Pseudomonas aeruginosa phnD, Binding protein component of ABC phosphonate transporter [A0A0H2ZDX5]

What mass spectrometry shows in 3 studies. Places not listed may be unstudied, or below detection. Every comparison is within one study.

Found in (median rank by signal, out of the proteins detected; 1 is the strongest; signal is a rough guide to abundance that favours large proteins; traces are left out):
• pellicle biofilm | #760 of 1800 (1 study)
• cultured cells | #1400 of 3000 (3 studies, 1300 to 2600)

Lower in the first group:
• Pseudomonas aeruginosa UCBPP-PA14 cells in MOPS minimal medium | nutrient-replete growth vs 48 h nitrogen starvation | 3.4× (n=4)